Proteins released into culture medium by human atherosclerotic plaque explants (rows 1–156 of 468)

Atherosclerotic plaques removed at carotid or femoral endarterectomy were cut into fragments and kept in culture medium for 24 hours. Some fragments were exposed to extracellular vesicles shed by blood monocyte–platelet aggregates, and some were not. The medium was then cleared of debris and vesicles, and the proteins released by the tissue were analysed. Here all conditions are pooled to show what plaque fragments typically release.

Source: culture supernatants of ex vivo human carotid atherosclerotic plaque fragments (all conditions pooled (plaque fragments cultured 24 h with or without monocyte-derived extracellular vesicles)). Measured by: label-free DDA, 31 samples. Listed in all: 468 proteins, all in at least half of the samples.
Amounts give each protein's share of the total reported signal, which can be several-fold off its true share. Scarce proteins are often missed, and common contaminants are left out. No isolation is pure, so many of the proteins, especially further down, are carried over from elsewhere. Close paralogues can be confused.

Gene	Description	Amount (ppm)	Detected in	Usual location
ALB	Albumin	80000	31/31	secreted
FGB	Fibrinogen beta chain	58000	31/31	secreted
FLNA	Filamin-A	51000	31/31	cytoplasm and cell cortex
ACTC1/ACTA1	Actin, alpha cardiac muscle 1	50000	31/31	cytoplasm and cytoskeleton
VIM	Vimentin	48000	31/31	cytoplasm and cytoskeleton
FN1	Fibronectin	48000	31/31	secreted and extracellular space
FGG	Fibrinogen gamma chain	46000	31/31	secreted
FGA	Fibrinogen alpha chain	43000	31/31	secreted
IGHG1	Immunoglobulin heavy constant gamma 1	32000	31/31	secreted and cell membrane
HBB	Hemoglobin subunit beta	29000	31/31	
TPM1	Tropomyosin 1	19000	31/31	
HBA1	Hemoglobin subunit alpha	17000	31/31	
ACTB	Actin, cytoplasmic 1	15000	31/31	cytoplasm and cytoskeleton
APOA1	Apolipoprotein A-I	15000	31/31	secreted
C3	Complement C3	12000	31/31	secreted and cell surface
ACTN4	Alpha-actinin-4	12000	31/31	nucleus and cytoplasm
LUM	Lumican	11000	31/31	secreted and extracellular space
LMNA	Prelamin-A/C	11000	31/31	nucleus and nucleoplasm
IGKC	Immunoglobulin kappa constant	11000	31/31	secreted and cell membrane
IGHM	Immunoglobulin heavy constant mu	8100	30/31	secreted and cell membrane
A2M	Alpha-2-macroglobulin	8100	31/31	secreted
ACTN1	Alpha-actinin-1	7800	31/31	cytoplasm and cytoskeleton
TAGLN	Transgelin	7700	30/31	cytoplasm
CFH	Complement factor H	7700	31/31	secreted
APCS	Serum amyloid P-component	7600	30/31	secreted
SERPINA1	Alpha-1-antitrypsin	7400	31/31	secreted and endoplasmic reticulum
GSN	Gelsolin	6800	31/31	cytoplasm and cytoskeleton
THBS1	Thrombospondin-1	6500	31/31	secreted and cell surface
TF	Serotransferrin	6400	31/31	secreted
MYH11	Myosin-11	6300	30/31	melanosome
MYH9	Myosin-9	5800	31/31	cytoplasm and cytoskeleton
APOB	Apolipoprotein B-100	5700	30/31	cytoplasm and secreted
HSPG2	Basement membrane-specific heparan sulfate proteoglycan core protein	5600	30/31	secreted and extracellular space
IGLC3/IGLC2	Immunoglobulin lambda constant 3	5600	31/31	secreted and cell membrane
HP	Haptoglobin	5500	30/31	secreted
CLU	Clusterin	5500	30/31	secreted and cytoplasm
LGALS1	Galectin-1	5400	31/31	secreted and extracellular space
VTN	Vitronectin	5300	30/31	secreted and extracellular space
VCAN	Versican core protein	5200	31/31	secreted and extracellular space
VCL	Vinculin	4900	30/31	cell membrane and cell junction
CALD1	Caldesmon	4800	30/31	cytoplasm and cytoskeleton
TNC	Tenascin	4800	31/31	secreted and extracellular space
ANXA2/ANXA2P2	Annexin A2	4600	31/31	secreted and extracellular space
EFEMP1	EGF-containing fibulin-like extracellular matrix protein 1	4500	31/31	secreted and extracellular space
CNN1	Calponin-1	4300	29/31	
IGHA1	Immunoglobulin heavy constant alpha 1	4300	31/31	secreted and cell membrane
FTL	Ferritin light chain	4100	31/31	cytoplasmic vesicle and autophagosome
BGN	Biglycan	4000	30/31	secreted and extracellular space
POSTN	Periostin	4000	30/31	Golgi and secreted
AHNAK	Neuroblast differentiation-associated protein AHNAK	3900	30/31	nucleus
APOE	Apolipoprotein E	3900	30/31	secreted and extracellular space
C4B	Complement C4-B	3800	31/31	secreted and synapse
MYL9	Myosin regulatory light polypeptide 9	3600	31/31	cytoplasm and cytoskeleton
COL12A1	Collagen alpha-1(XII) chain	3500	30/31	secreted and extracellular space
TPM4	Tropomyosin alpha-4 chain	3400	30/31	cytoplasm and cytoskeleton
IGHG2	Immunoglobulin heavy constant gamma 2	3200	31/31	secreted and cell membrane
PLG	Plasminogen	3200	31/31	secreted
ACTA2/ACTG2	Actin, aortic smooth muscle	3200	29/31	cytoplasm and cytoskeleton
PKM	Pyruvate kinase PKM	3100	31/31	cytoplasm and nucleus
IGHG3	Immunoglobulin heavy constant gamma 3	3000	30/31	secreted and cell membrane
TLN1	Talin-1	2900	30/31	cell projection and ruffle membrane
TAGLN2	Transgelin-2	2700	29/31	
COL14A1	Collagen alpha-1(XIV) chain	2700	30/31	secreted and extracellular space
MYL6	Myosin light polypeptide 6	2600	31/31	
FBLN1	Fibulin-1	2500	31/31	secreted and extracellular space
MYH10	Myosin-10	2300	30/31	cell projection and lamellipodium
LYZ	Lysozyme C	2300	30/31	secreted
GAPDH	Glyceraldehyde-3-phosphate dehydrogenase	2300	31/31	cytoplasm and cytosol
SOD3	Extracellular superoxide dismutase [Cu-Zn]	2300	30/31	secreted and extracellular space
FTH1	Ferritin heavy chain	2300	30/31	cytoplasm and lysosome
LDHA	L-lactate dehydrogenase A chain	2100	31/31	cytoplasm
SERPINF1	Pigment epithelium-derived factor	2100	31/31	secreted and melanosome
OGN	Mimecan	2100	30/31	secreted and extracellular space
AEBP1	Adipocyte enhancer-binding protein 1	2000	30/31	secreted and cytoplasm
C1QB	Complement C1q subcomponent subunit B	2000	30/31	secreted and cell surface
C1QC	Complement C1q subcomponent subunit C	1900	30/31	secreted and cell surface
HPX	Hemopexin	1900	31/31	secreted
ANXA5	Annexin A5	1900	30/31	
THBS2	Thrombospondin-2	1900	30/31	
TGFBI	Transforming growth factor-beta-induced protein ig-h3	1800	30/31	secreted and extracellular space
PRDX1	Peroxiredoxin-1	1800	31/31	cytoplasm and melanosome
PLEC	Plectin	1800	30/31	cytoplasm and cytoskeleton
C9	Complement component C9	1700	30/31	secreted and target cell membrane
APOA4	Apolipoprotein A-IV	1600	30/31	secreted
ALDOA	Fructose-bisphosphate aldolase A	1600	31/31	cytoplasm and myofibril
APOH	Beta-2-glycoprotein 1	1600	30/31	secreted
CALM3/CALM2/CALM1	Calmodulin-3	1600	31/31	cytoplasm and cytoskeleton
HSPA8	Heat shock cognate 71 kDa protein	1600	31/31	cytoplasm and melanosome
ITIH1	Inter-alpha-trypsin inhibitor heavy chain H1	1600	31/31	secreted
CTSD	Cathepsin D	1600	31/31	lysosome and melanosome
COL6A3	Collagen alpha-3(VI) chain	1500	29/31	secreted and extracellular space
ENO1	Alpha-enolase	1500	31/31	cytoplasm and cell membrane
F2	Prothrombin	1500	30/31	secreted and extracellular space
MSN	Moesin	1400	30/31	cell membrane and cytoplasm
TUBA1A/TUBA3E	Tubulin alpha-1A chain	1400	31/31	cytoplasm and cytoskeleton
IGFBP7	Insulin-like growth factor-binding protein 7	1300	29/31	secreted
S100A4	Protein S100-A4	1300	31/31	secreted and nucleus
TNXB	Tenascin-X	1300	30/31	secreted and extracellular space
ITIH2	Inter-alpha-trypsin inhibitor heavy chain H2	1200	30/31	secreted
C5	Complement C5	1200	30/31	secreted and target cell membrane
MFAP4	Microfibril-associated glycoprotein 4	1200	28/31	secreted and extracellular space
APOA2	Apolipoprotein A-II	1200	31/31	secreted
AHSG	Alpha-2-HS-glycoprotein	1200	29/31	secreted
H4C1	Histone H4	1200	31/31	nucleus and chromosome
H2AC14/H2AC12/H2AJ/…	Histone H2A type 1-J	1200	31/31	nucleus and chromosome
TPM2	Tropomyosin 2	1100	30/31	
HSPB1	Heat shock protein beta-1	1100	30/31	cytoplasm and nucleus
RPS27A/UBA52	Ubiquitin-ribosomal protein eS31 fusion protein	1100	31/31	cytoplasm and nucleus
CFB	Complement factor B	1100	30/31	secreted and cell surface
LTBP2	Latent-transforming growth factor beta-binding protein 2	1100	30/31	secreted and extracellular space
ORM1	Alpha-1-acid glycoprotein 1	1100	30/31	secreted
TPI1	Triosephosphate isomerase	1100	31/31	cytoplasm
ANXA1	Annexin A1	1100	30/31	nucleus and cytoplasm
CAP1	Adenylyl cyclase-associated protein 1	1100	30/31	cell membrane
S100A6	Protein S100-A6	1100	30/31	nucleus and cytoplasm
C1QA	Complement C1q subcomponent subunit A	980	28/31	secreted and cell surface
PRELP	Prolargin	980	30/31	secreted and extracellular space
H2BC14/H2BC15/H2BC9/…	Histone H2B type 1-M	980	31/31	nucleus and chromosome
ITIH4	Inter-alpha-trypsin inhibitor heavy chain H4	970	31/31	secreted
IGHG4	Immunoglobulin heavy constant gamma 4	970	31/31	secreted and cell membrane
TUBB4B	Tubulin beta-4B chain	970	31/31	cytoplasm and cytoskeleton
CLTC	Clathrin heavy chain 1	950	31/31	cytoplasmic vesicle membrane and membrane
AMBP	Protein AMBP	940	30/31	secreted and endoplasmic reticulum
TTR	Transthyretin	920	31/31	secreted and cytoplasm
PGK1	Phosphoglycerate kinase 1	910	31/31	cytoplasm and cytosol
CLEC3B	Tetranectin	870	31/31	secreted
HSPA1B/HSPA1A	Heat shock 70 kDa protein 1B	860	31/31	cytoplasm and cytoskeleton
CFL1	Cofilin-1	850	31/31	nucleus and cytoplasm
CAVIN1	Caveolae-associated protein 1	830	29/31	membrane and caveola
COL18A1	Collagen alpha-1(XVIII) chain	820	30/31	secreted and extracellular space
CP	Ceruloplasmin	820	31/31	secreted
TPM3	Tropomyosin 3	810	30/31	
PPIA	Peptidyl-prolyl cis-trans isomerase A	790	31/31	cytoplasm and secreted
YWHAZ	14-3-3 protein zeta/delta	780	31/31	cytoplasm and melanosome
CALR	Calreticulin	780	31/31	endoplasmic reticulum and cytoplasm
EEF1A1P5/EEF1A1	Putative elongation factor 1-alpha-like 3	770	31/31	cytoplasm
ADH1B/ADH1A	All-trans-retinol dehydrogenase [NAD(+)] ADH1B	740	28/31	cytoplasm
HRG	Histidine-rich glycoprotein	740	31/31	secreted
P4HB	Protein disulfide-isomerase	730	31/31	endoplasmic reticulum and melanosome
PLS3	Plastin-3	730	29/31	cytoplasm
PFN1	Profilin-1	720	31/31	cytoplasm and cytoskeleton
SPTAN1	Spectrin alpha chain, non-erythrocytic 1	700	31/31	cytoplasm and cytoskeleton
LPP	Lipoma-preferred partner	690	29/31	nucleus and cytoplasm
H3C15/H3-4/H3-3A/…	Histone H3.2	680	27/31	nucleus and chromosome
LGALS3	Galectin-3	670	30/31	cytoplasm and nucleus
SERPING1	Plasma protease C1 inhibitor	670	30/31	secreted
CSRP1	Cysteine and glycine-rich protein 1	670	30/31	nucleus
CSTB	Cystatin-B	670	29/31	cytoplasm and nucleus
LGALS3BP	Galectin-3-binding protein	660	29/31	secreted and extracellular space
PDIA3	Protein disulfide-isomerase A3	650	31/31	endoplasmic reticulum and melanosome
S100A10	Protein S100-A10	650	30/31	
GC	Vitamin D-binding protein	640	30/31	
C4BPA	C4b-binding protein alpha chain	640	30/31	secreted
CNN3	Calponin-3	630	30/31	
F13A1	Coagulation factor XIII A chain	630	29/31	cytoplasm and secreted
SERPINA3	Alpha-1-antichymotrypsin	620	30/31	secreted

Plasma proteins are among the most abundant: albumin, the three fibrinogen chains, immunoglobulins, hemoglobin, apolipoproteins and complement. They reflect blood and plasma trapped in the plaque and vessel wall, and the 0.1% fetal bovine serum in the culture medium may add to the albumin signal. Alongside them are smooth-muscle contractile proteins (MYH11, calponin-1, transgelin, caldesmon) and vascular extracellular matrix components such as lumican, versican, biglycan, periostin and tenascin, as expected from arterial wall tissue. Values are each protein's share of the total signal, not absolute amounts. All samples derive from plaques of only five patients.